## gmds (GDP-mannose 4,6-dehydratase) in Xenopus tropicalis [Q6P621]

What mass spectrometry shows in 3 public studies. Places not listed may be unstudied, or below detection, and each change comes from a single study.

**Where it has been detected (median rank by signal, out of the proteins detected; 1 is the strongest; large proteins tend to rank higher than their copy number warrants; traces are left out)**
toe tip  rank 920 of 2300 (1 study)
embryo  rank 1100 of 1900 (1 study)
back skin  rank 1400 of 2100 (1 study)

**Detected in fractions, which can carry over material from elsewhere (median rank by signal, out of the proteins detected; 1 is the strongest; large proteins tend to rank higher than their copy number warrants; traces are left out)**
skin, stratum corneum  rank 290 of 1200 (1 study)